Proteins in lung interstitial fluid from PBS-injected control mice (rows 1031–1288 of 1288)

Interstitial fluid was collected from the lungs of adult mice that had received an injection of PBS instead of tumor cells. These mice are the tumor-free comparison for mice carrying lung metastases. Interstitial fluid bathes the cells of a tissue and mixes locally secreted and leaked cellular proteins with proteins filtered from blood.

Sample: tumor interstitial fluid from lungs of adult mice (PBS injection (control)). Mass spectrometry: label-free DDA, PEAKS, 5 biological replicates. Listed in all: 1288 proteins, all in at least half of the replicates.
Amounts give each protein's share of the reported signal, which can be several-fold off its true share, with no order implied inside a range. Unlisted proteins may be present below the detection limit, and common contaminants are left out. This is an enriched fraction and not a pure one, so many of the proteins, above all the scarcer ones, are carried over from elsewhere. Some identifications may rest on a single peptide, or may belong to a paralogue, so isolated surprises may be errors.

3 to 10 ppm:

| gene name | protein id | description | annotated in |
| --- | --- | --- | --- |
| Amdhd2 | Q8JZV7 | N-acetylglucosamine-6-phosphate deacetylase |  |
| Ampd3 | O08739 | AMP deaminase 3 |  |
| Arap1 | Q4LDD4 | Arf-GAP with Rho-GAP domain, ANK repeat and PH domain-containing protein 1 | cytoplasm and Golgi |
| Arf6 | P62331 | ADP-ribosylation factor 6 | cytoplasm and cytosol |
| Arpc5l | Q9D898 | Actin-related protein 2/3 complex subunit 5-like protein | cytoplasm and cytoskeleton |
| B2m | P01887 | Beta-2-microglobulin | secreted |
| Bax | Q07813 | Apoptosis regulator BAX | mitochondrion and cytoplasm |
| Bin2 | D3Z6Q9 | Bridging integrator 2 | cytoplasm and cell projection |
| Brox | Q8K2Q7 | BRO1 domain-containing protein BROX | nucleus |
| Cars1 | Q9ER72 | Cysteine--tRNA ligase, cytoplasmic | cytoplasm |
| Casp6 | O08738 | Caspase-6 | cytoplasm and nucleus |
| Cast | P51125 | Calpastatin |  |
| Cda | P56389 | Cytidine deaminase |  |
| Cdh1 | P09803 | Cadherin-1 | cell junction and adherens junction |
| Crkl | P47941 | Crk-like protein |  |
| Crp | P14847 | C-reactive protein | secreted |
| Cs | Q9CZU6 | Citrate synthase, mitochondrial | mitochondrion |
| Cul1 | Q9WTX6 | Cullin-1 |  |
| Cul5 | Q9D5V5 | Cullin-5 | nucleus |
| Dctn4 | Q8CBY8 | Dynactin subunit 4 | cytoplasm and cytoskeleton |
| Ddx1 | Q91VR5 | ATP-dependent RNA helicase DDX1 | nucleus and cytoplasm |
| Dnaja1 | P63037 | DnaJ homolog subfamily A member 1 | membrane and cytoplasm |
| Dnaja2 | Q9QYJ0 | DnaJ homolog subfamily A member 2 | membrane |
| Dpp4 | P28843 | Dipeptidyl peptidase 4 | secreted and cell membrane |
| Ecpas | Q6PDI5 | Proteasome adapter and scaffold protein ECM29 | endoplasmic reticulum and endosome |
| Eef1a2 | P62631 | Elongation factor 1-alpha 2 | endoplasmic reticulum |
| Eif3b | Q8JZQ9 | Eukaryotic translation initiation factor 3 subunit B | cytoplasm and stress granule |
| Eif3f | Q9DCH4 | Eukaryotic translation initiation factor 3 subunit F | cytoplasm |
| Eif3i | Q9QZD9 | Eukaryotic translation initiation factor 3 subunit I | cytoplasm |
| Eif3j1 | Q3UGC7 | Eukaryotic translation initiation factor 3 subunit J-A | cytoplasm |
| Eif5 | P59325 | Eukaryotic translation initiation factor 5 | cytoplasm |
| Epb41l2 | O70318 | Band 4.1-like protein 2 | cytoplasm and cytoskeleton |
| Fadd | Q61160 | FAS-associated death domain protein | cytoplasm |
| Fbp1 | Q9QXD6 | Fructose-1,6-bisphosphatase 1 |  |
| Fis1 | Q9CQ92 | Mitochondrial fission 1 protein | mitochondrion and peroxisome |
| Fnta | Q61239 | Protein farnesyltransferase/geranylgeranyltransferase type-1 subunit alpha |  |
| Fscn1 | Q61553 | Fascin | cytoplasm and cytosol |
| Fuom | Q8R2K1 | Fucose mutarotase |  |
| Galm | Q8K157 | Galactose mutarotase | cytoplasm |
| Gatd1 | Q8BFQ8 | Glutamine amidotransferase-like class 1 domain-containing protein 1 | secreted and early endosome |
| Gcn1 | E9PVA8 | Stalled ribosome sensor GCN1 | cytoplasm |
| Gga1 | Q8R0H9 | ADP-ribosylation factor-binding protein GGA1 | Golgi and endosome membrane |
| Got2 | P05202 | Aspartate aminotransferase, mitochondrial | mitochondrion and cell membrane |
| Gsdmd | Q9D8T2 | Gasdermin-D | cytoplasm and cytosol |
| Gtpbp1 | O08582 | GTP-binding protein 1 | cytoplasm |
| H2bc3 | Q64475 | Histone H2B type 1-B | nucleus and chromosome |
| Hcls1 | P49710 | Hematopoietic lineage cell-specific protein | mitochondrion |
| Hibadh | Q99L13 | 3-hydroxyisobutyrate dehydrogenase, mitochondrial | mitochondrion |
| Hnrnpa1 | P49312 | Heterogeneous nuclear ribonucleoprotein A1 | nucleus and cytoplasm |
| Hnrnph1 | O35737 | Heterogeneous nuclear ribonucleoprotein H | nucleus and nucleoplasm |
| Hnrnpll | Q921F4 | Heterogeneous nuclear ribonucleoprotein L-like |  |
| Ipo9 | Q91YE6 | Importin-9 | cytoplasm and nucleus |
| Kpna4 | O35343 | Importin subunit alpha-3 | cytoplasm and nucleus |
| Llgl2 | Q3TJ91 | LLGL scribble cell polarity complex component 2 | cytoplasm |
| Lmcd1 | Q8VEE1 | LIM and cysteine-rich domains protein 1 | cytoplasm and nucleus |
| Lrba | Q9ESE1 | Lipopolysaccharide-responsive and beige-like anchor protein | cell membrane and endoplasmic reticulum |
| Lztfl1 | Q9JHQ5 | Leucine zipper transcription factor-like protein 1 | cytoplasm |
| Map2k2 | Q63932 | Dual specificity mitogen-activated protein kinase kinase 2 | cytoplasm and membrane |
| Map3k20 | Q9ESL4 | Mitogen-activated protein kinase kinase kinase 20 | cytoplasm and nucleus |
| Mars1 | Q68FL6 | Methionine--tRNA ligase, cytoplasmic | cytoplasm and cytosol |
| Mbl2 | P41317 | Mannose-binding protein C | secreted |
| Mgll | O35678 | Monoglyceride lipase | cytoplasm and cytosol |
| Mgst1 | Q91VS7 | Microsomal glutathione S-transferase 1 | endoplasmic reticulum and mitochondrion |
| Mindy1 | Q76LS9 | Ubiquitin carboxyl-terminal hydrolase MINDY-1 |  |
| Mpp1 | P70290 | 55 kDa erythrocyte membrane protein | cell membrane and cell projection |
| Mrc2 | Q64449 | C-type mannose receptor 2 | membrane |
| Mri1 | Q9CQT1 | Methylthioribose-1-phosphate isomerase | cytoplasm and nucleus |
| Nek9 | Q8K1R7 | Serine/threonine-protein kinase Nek9 | cytoplasm and nucleus |
| Nmi | O35309 | N-myc-interactor | cytoplasm and nucleus |
| Nol3 | Q9D1X0 | Nucleolar protein 3 | cytoplasm and mitochondrion |
| Npm1 | Q61937 | Nucleophosmin | nucleus and nucleolus |
| Nqo1 | Q64669 | NAD(P)H dehydrogenase [quinone] 1 | cytoplasm and cytosol |
| Nrdc | Q8BHG1 | Nardilysin | mitochondrion and cell projection |
| Pbdc1 | Q9D0B6 | Protein PBDC1 |  |
| Pcyt1a | P49586 | Choline-phosphate cytidylyltransferase A | cytoplasm and cytosol |
| Pcyt2 | Q922E4 | Ethanolamine-phosphate cytidylyltransferase |  |
| Pfdn6 | Q03958 | Prefoldin subunit 6 |  |
| Pfkfb2 | P70265 | 6-phosphofructo-2-kinase/fructose-2,6-bisphosphatase 2 |  |
| Pglyrp2 | Q8VCS0 | N-acetylmuramoyl-L-alanine amidase | secreted and membrane |
| Pip4k2c | Q91XU3 | Phosphatidylinositol 5-phosphate 4-kinase type-2 gamma | endoplasmic reticulum and cytoplasm |
| Plaa | P27612 | Phospholipase A-2-activating protein | nucleus and cytoplasm |
| Pnpo | Q91XF0 | Pyridoxine-5'-phosphate oxidase |  |
| Postn | Q62009 | Periostin | Golgi and secreted |
| Ppib | P24369 | Peptidyl-prolyl cis-trans isomerase B | endoplasmic reticulum and melanosome |
| Ppp2r5c | Q60996 | Serine/threonine-protein phosphatase 2A 56 kDa regulatory subunit gamma isoform | nucleus and chromosome |
| Ppp3r1 | Q63810 | Calcineurin subunit B type 1 | cytoplasm and cytosol |
| Ppp6r3 | Q922D4 | Serine/threonine-protein phosphatase 6 regulatory subunit 3 | cytoplasm and nucleus |
| Prkag1 | O54950 | 5'-AMP-activated protein kinase subunit gamma-1 |  |
| Prps1 | Q9D7G0 | Ribose-phosphate pyrophosphokinase 1 |  |
| Rbx1 | P62878 | E3 ubiquitin-protein ligase RBX1 | cytoplasm and nucleus |
| Rela | Q04207 | Transcription factor p65 | nucleus and cytoplasm |
| Rhog | P84096 | Rho-related GTP-binding protein RhoG | cell membrane |
| Rimoc1 | Q8BR90 | RAB7A-interacting MON1-CCZ1 complex subunit 1 | cytoplasm and cytosol |
| Rpl19 | P84099 | Large ribosomal subunit protein eL19 | cytoplasm |
| Rpl21 | O09167 | Large ribosomal subunit protein eL21 | cytoplasm and cytosol |
| Rpl28 | P41105 | Large ribosomal subunit protein eL28 | cytoplasm |
| Rpl37a | P61514 | Large ribosomal subunit protein eL43 | cytoplasm |
| Rpl8 | P62918 | Large ribosomal subunit protein uL2 | cytoplasm |
| Rplp2 | P99027 | Large ribosomal subunit protein P2 |  |
| Rps11 | P62281 | Small ribosomal subunit protein uS17 | cytoplasm and nucleus |
| Rps5 | P97461 | Small ribosomal subunit protein uS7 | cytoplasm and nucleus |
| Rras | P10833 | Ras-related protein R-Ras | cell membrane |
| Rtcb | Q99LF4 | RNA-splicing ligase RtcB homolog | nucleus and cytoplasm |
| RTRAF | Q9CQE8 | RNA transcription, translation and transport factor protein | nucleus and cytoplasm |
| S100a13 | P97352 | Protein S100-A13 | cytoplasm and secreted |
| Scly | Q9JLI6 | Selenocysteine lyase | cytoplasm and cytosol |
| Sec13 | Q9D1M0 | Protein SEC13 homolog | cytoplasmic vesicle and copii-coated vesicle membrane |
| Serpina7 | P61939 | Thyroxine-binding globulin | secreted |
| Serpinb8 | O08800 | Serpin B8 | cytoplasm |
| Sgta | Q8BJU0 | Small glutamine-rich tetratricopeptide repeat-containing protein alpha | cytoplasm and nucleus |
| Shmt1 | P50431 | Serine hydroxymethyltransferase, cytosolic | cytoplasm |
| Sncg | Q9Z0F7 | Gamma-synuclein | cytoplasm and perinuclear region |
| Snd1 | Q78PY7 | Staphylococcal nuclease domain-containing protein 1 | cytoplasm and nucleus |
| Snx4 | Q91YJ2 | Sorting nexin-4 | early endosome and early endosome membrane |
| Stat5b | P42232 | Signal transducer and activator of transcription 5B | cytoplasm and nucleus |
| Syap1 | Q9D5V6 | Synapse-associated protein 1 | cytoplasm and perinuclear region |
| Tppp | Q7TQD2 | Tubulin polymerization-promoting protein | Golgi and cytoplasm |
| Trmt112 | Q9DCG9 | Multifunctional methyltransferase subunit TRM112-like protein | nucleus and nucleoplasm |
| Ube2d3 | P61079 | Ubiquitin-conjugating enzyme E2 D3 | cell membrane and endosome membrane |
| Ubxn1 | Q922Y1 | UBX domain-containing protein 1 | cytoplasm |
| Unc45a | Q99KD5 | Protein unc-45 homolog A | cytoplasm and perinuclear region |
| Urod | P70697 | Uroporphyrinogen decarboxylase | cytoplasm and cytosol |
| Usp4 | P35123 | Ubiquitin carboxyl-terminal hydrolase 4 | cytoplasm and nucleus |
| Usp47 | Q8BY87 | Ubiquitin carboxyl-terminal hydrolase 47 | cytoplasm |
| Wasf2 | Q8BH43 | Actin-binding protein WASF2 | cytoplasm and cytoskeleton |
| Wasl | Q91YD9 | Actin nucleation-promoting factor WASL | cytoplasm and cytoskeleton |
| Xpo7 | Q9EPK7 | Exportin-7 | cytoplasm and nucleus |
| Ybx1 | P62960 | Y-box-binding protein 1 | cytoplasm and nucleus |

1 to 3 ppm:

| gene name | protein id | name | annotated in |
| --- | --- | --- | --- |
| Aacs | Q9D2R0 | Acetoacetyl-CoA synthetase | cytoplasm and cytosol |
| Ada | P03958 | Adenosine deaminase | cell membrane and cell junction |
| Adh7 | Q64437 | All-trans-retinol dehydrogenase [NAD(+)] ADH7 | cytoplasm |
| Aimp1 | P31230 | Aminoacyl tRNA synthase complex-interacting multifunctional protein 1 | nucleus and cytoplasm |
| Aip | O08915 | AH receptor-interacting protein | cytoplasm |
| Ankfy1 | Q810B6 | Rabankyrin-5 | cytoplasm and endosome membrane |
| Anxa8 | O35640 | Annexin A8 |  |
| Api5 | O35841 | Apoptosis inhibitor 5 | nucleus and cytoplasm |
| Arih2 | Q9Z1K6 | E3 ubiquitin-protein ligase ARIH2 | nucleus and cytoplasm |
| Aspscr1 | Q8VBT9 | Tether containing UBX domain for GLUT4 | endomembrane system and endoplasmic reticulum |
| Atp6v1f | Q9D1K2 | V-type proton ATPase subunit F | cytoplasmic vesicle and secretory vesicle |
| Braf | P28028 | Serine/threonine-protein kinase B-raf | nucleus and cytoplasm |
| Bzw1 | Q9CQC6 | eIF5-mimic protein 2 |  |
| Cbx3 | P23198 | Chromobox protein homolog 3 | nucleus |
| Cd2ap | Q9JLQ0 | CD2-associated protein | cytoplasm and cytoskeleton |
| Cela1 | Q91X79 | Chymotrypsin-like elastase family member 1 | secreted |
| Cert1 | Q9EQG9 | Ceramide transfer protein | cytoplasm and Golgi |
| Clns1a | Q61189 | Methylosome subunit pICln | cytoplasm and cytosol |
| Cnrip1 | Q5M8N0 | CB1 cannabinoid receptor-interacting protein 1 |  |
| Cth | Q8VCN5 | Cystathionine gamma-lyase | cytoplasm |
| Cul4a | Q3TCH7 | Cullin-4A |  |
| Dcun1d1 | Q9QZ73 | DCN1-like protein 1 | nucleus and cytoplasm |
| Denr | Q9CQJ6 | Density-regulated protein | cytoplasm |
| Drg2 | Q9QXB9 | Developmentally-regulated GTP-binding protein 2 | nucleus and cytoplasm |
| Eea1 | Q8BL66 | Early endosome antigen 1 | cytoplasm and early endosome membrane |
| Eif2b5 | Q8CHW4 | Translation initiation factor eIF2B subunit epsilon | cytoplasm and cytosol |
| Eif3a | P23116 | Eukaryotic translation initiation factor 3 subunit A | cytoplasm and cytoskeleton |
| Eif3l | Q8QZY1 | Eukaryotic translation initiation factor 3 subunit L | cytoplasm |
| Eif4a3 | Q91VC3 | Eukaryotic initiation factor 4A-III | nucleus and cytoplasm |
| Eif4b | Q8BGD9 | Eukaryotic translation initiation factor 4B |  |
| Elmo3 | Q8BYZ7 | Engulfment and cell motility protein 3 | cytoplasm |
| Eml4 | Q3UMY5 | Echinoderm microtubule-associated protein-like 4 | cytoplasm and cytoskeleton |
| Eps8l2 | Q99K30 | Epidermal growth factor receptor kinase substrate 8-like protein 2 | cytoplasm and cell projection |
| Exoc8 | Q6PGF7 | Exocyst complex component 8 | cytoplasm and perinuclear region |
| F13b | Q07968 | Coagulation factor XIII B chain | secreted |
| F9 | P16294 | Coagulation factor IX | secreted |
| Fblim1 | Q71FD7 | Filamin-binding LIM protein 1 | cell junction and focal adhesion |
| Fggy | A2AJL3 | FGGY carbohydrate kinase domain-containing protein |  |
| Ganab | Q8BHN3 | Neutral alpha-glucosidase AB | endoplasmic reticulum and Golgi |
| Ggct | Q9D7X8 | Gamma-glutamylcyclotransferase |  |
| Gnas | Q6R0H7 | Guanine nucleotide-binding protein G(s) subunit alpha isoforms XLas | cell membrane and apical cell membrane |
| Gsk3a | Q2NL51 | Glycogen synthase kinase-3 alpha |  |
| H6pd | Q8CFX1 | GDH/6PGL endoplasmic bifunctional protein | endoplasmic reticulum |
| Hmbs | P22907 | Porphobilinogen deaminase | cytoplasm and cytosol |
| Inpp5b | Q8K337 | Type II inositol 1,4,5-trisphosphate 5-phosphatase | cytoplasm and cytosol |
| Lancl2 | Q9JJK2 | LanC-like protein 2 | nucleus and cytoplasm |
| Lcn2 | P11672 | Neutrophil gelatinase-associated lipocalin | secreted and cytoplasmic granule lumen |
| Luc7l2 | Q7TNC4 | Putative RNA-binding protein Luc7-like 2 | nucleus and nucleoplasm |
| Mapk9 | Q9WTU6 | Mitogen-activated protein kinase 9 | cytoplasm and nucleus |
| Memo1 | Q91VH6 | Protein MEMO1 |  |
| Metap2 | O08663 | Methionine aminopeptidase 2 | cytoplasm |
| Naa15 | Q80UM3 | N-alpha-acetyltransferase 15, NatA auxiliary subunit | cytoplasm and nucleus |
| Ndrg1 | Q62433 | Protein NDRG1 | cytoplasm and cytosol |
| Nek7 | Q9ES74 | Serine/threonine-protein kinase Nek7 | nucleus and cytoplasm |
| Nudcd2 | Q9CQ48 | NudC domain-containing protein 2 | chromosome and centromere |
| Pakap | O54931 | PALM2-AKAP2 fusion protein | apical cell membrane |
| Parvb | Q9ES46 | Beta-parvin | cell junction and focal adhesion |
| Pccb | Q99MN9 | Propionyl-CoA carboxylase beta chain, mitochondrial | mitochondrion |
| Phyhd1 | Q9DB26 | Phytanoyl-CoA dioxygenase domain-containing protein 1 |  |
| Pip4k2a | O70172 | Phosphatidylinositol 5-phosphate 4-kinase type-2 alpha | cell membrane and nucleus |
| Plin2 | P43883 | Perilipin-2 | membrane and lipid droplet |
| Ppp2r5e | Q61151 | Serine/threonine-protein phosphatase 2A 56 kDa regulatory subunit epsilon isoform | cytoplasm |
| Ppp6r1 | Q7TSI3 | Serine/threonine-protein phosphatase 6 regulatory subunit 1 | cytoplasm |
| Prkcsh | O08795 | Glucosidase 2 subunit beta | endoplasmic reticulum |
| Prorsd1 | Q9D820 | Prolyl-tRNA synthetase associated domain-containing protein 1 |  |
| Prpsap2 | Q8R574 | Phosphoribosyl pyrophosphate synthase-associated protein 2 |  |
| Psme3 | P61290 | Proteasome activator complex subunit 3 | nucleus and cytoplasm |
| Purb | O35295 | Transcriptional regulator protein Pur-beta | nucleus |
| Rab8a | P55258 | Ras-related protein Rab-8A | cell membrane and Golgi |
| Rad23a | P54726 | UV excision repair protein RAD23 homolog A | nucleus |
| Ranbp3 | Q9CT10 | Ran-binding protein 3 | cytoplasm and nucleus |
| Rbbp4 | Q60972 | Histone-binding protein RBBP4 | nucleus and chromosome |
| Rnf114 | Q9ET26 | E3 ubiquitin-protein ligase RNF114 | cytoplasm and nucleus |
| Rufy1 | Q8BIJ7 | RUN and FYVE domain-containing protein 1 | early endosome membrane |
| Setd7 | Q8VHL1 | Histone-lysine N-methyltransferase SETD7 | nucleus and chromosome |
| Sirt2 | Q8VDQ8 | NAD-dependent protein deacetylase sirtuin-2 | nucleus and cytoplasm |
| Smtnl2 | Q8CI12 | Smoothelin-like protein 2 |  |
| Snrpd3 | P62320 | Small nuclear ribonucleoprotein Sm D3 | cytoplasm and cytosol |
| Snx7 | Q9CY18 | Sorting nexin-7 | early endosome membrane |
| Sowahc | Q8C0J6 | Ankyrin repeat domain-containing protein SOWAHC |  |
| Thumpd1 | Q99J36 | THUMP domain-containing protein 1 |  |
| Tiprl | Q8BH58 | TIP41-like protein | cytoplasm |
| Tkfc | Q8VC30 | Triokinase/FMN cyclase |  |
| Uap1 | Q91YN5 | UDP-N-acetylhexosamine pyrophosphorylase | cytoplasm and cytosol |
| Ube2h | P62257 | Ubiquitin-conjugating enzyme E2 H |  |
| Uchl1 | Q9R0P9 | Ubiquitin carboxyl-terminal hydrolase isozyme L1 | cytoplasm and endoplasmic reticulum |
| Vps4b | P46467 | Vacuolar protein sorting-associated protein 4B | late endosome membrane |
| Vta1 | Q9CR26 | Vacuolar protein sorting-associated protein VTA1 homolog | cytoplasm and endosome membrane |
| Wnk1 | P83741 | Serine/threonine-protein kinase WNK1 | cytoplasm and nucleus |

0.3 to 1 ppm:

| gene | accession | protein | annotated in |
| --- | --- | --- | --- |
| Abcf1 | Q6P542 | ATP-binding cassette sub-family F member 1 | cytoplasm and nucleus |
| Akap13 | E9Q394 | A-kinase anchor protein 13 | cytoplasm and cytosol |
| Arfgef1 | G3X9K3 | Brefeldin A-inhibited guanine nucleotide-exchange protein 1 | cytoplasm and perinuclear region |
| Arhgap17 | Q3UIA2 | Rho GTPase-activating protein 17 | membrane and cytoplasm |
| Bag3 | Q9JLV1 | BAG family molecular chaperone regulator 3 | nucleus and cytoplasm |
| Birc6 | O88738 | Dual E2 ubiquitin-conjugating enzyme/E3 ubiquitin-protein ligase BIRC6 | Golgi and endosome |
| C1qb | P14106 | Complement C1q subcomponent subunit B | secreted and cell surface |
| Chmp2b | Q8BJF9 | Charged multivesicular body protein 2b | cytoplasm and cytosol |
| Cobll1 | Q3UMF0 | Cordon-bleu protein-like 1 |  |
| Csf1r | P09581 | Macrophage colony-stimulating factor 1 receptor | cell membrane |
| Ctu2 | Q3U308 | Cytoplasmic tRNA 2-thiolation protein 2 | cytoplasm |
| Dcaf11 | Q91VU6 | DDB1- and CUL4-associated factor 11 |  |
| Elp2 | Q91WG4 | Elongator complex protein 2 | cytoplasm and nucleus |
| Elp4 | Q9ER73 | Elongator complex protein 4 | cytoplasm and nucleus |
| Igbp1 | Q61249 | Immunoglobulin-binding protein 1 | cytoplasm |
| Impact | O55091 | Protein IMPACT | cytoplasm |
| Lancl1 | O89112 | Glutathione S-transferase LANCL1 | cytoplasm and cell membrane |
| Map1b | P14873 | Microtubule-associated protein 1B | cytoplasm and cytoskeleton |
| Myo18a | Q9JMH9 | Unconventional myosin-XVIIIa | Golgi and cytoplasm |
| Naa30 | Q8CES0 | N-alpha-acetyltransferase 30 | cytoplasm and nucleus |
| Nr3c1 | P06537 | Glucocorticoid receptor | cytoplasm and nucleus |
| Nrbp1 | Q99J45 | Nuclear receptor-binding protein | cytoplasm and cell cortex |
| Nsun2 | Q1HFZ0 | RNA cytosine C(5)-methyltransferase NSUN2 | nucleus and nucleolus |
| Nxn | P97346 | Nucleoredoxin | cytoplasm and cytosol |
| Pex19 | Q8VCI5 | Peroxisomal biogenesis factor 19 | cytoplasm and peroxisome |
| Ppfibp2 | O35711 | Liprin-beta-2 |  |
| Ppp1r12c | Q3UMT1 | Protein phosphatase 1 regulatory subunit 12C | cytoplasm and cytoskeleton |
| Rbm8a | Q9CWZ3 | RNA-binding protein 8A | nucleus and cytoplasm |
| Sash1 | P59808 | SAM and SH3 domain-containing protein 1 | cytoplasm |
| Sephs2 | P97364 | Selenide, water dikinase 2 |  |
| Snx18 | Q91ZR2 | Sorting nexin-18 | endomembrane system and endosome membrane |
| Srr | Q9QZX7 | Serine racemase |  |
| Tsen15 | Q8R3W5 | tRNA-splicing endonuclease subunit Sen15 | nucleus and nucleolus |
| Txndc5 | Q91W90 | Thioredoxin domain-containing protein 5 | endoplasmic reticulum |
| Usp19 | Q3UJD6 | Ubiquitin carboxyl-terminal hydrolase 19 | endoplasmic reticulum |
| Wdr91 | Q7TMQ7 | WD repeat-containing protein 91 | early endosome membrane and late endosome membrane |

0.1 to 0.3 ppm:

| gene | accession | protein | annotated in |
| --- | --- | --- | --- |
| Basp1 | Q91XV3 | Brain acid soluble protein 1 | cell membrane and cell projection |
| Kank4 | Q6P9J5 | KN motif and ankyrin repeat domain-containing protein 4 | cytoplasm |
| Ppp1r12b | Q8BG95 | Protein phosphatase 1 regulatory subunit 12B | cytoplasm and cytoskeleton |
| Vasn | Q9CZT5 | Vasorin | membrane |
| Wdr48 | Q8BH57 | WD repeat-containing protein 48 | nucleus and cytoplasm |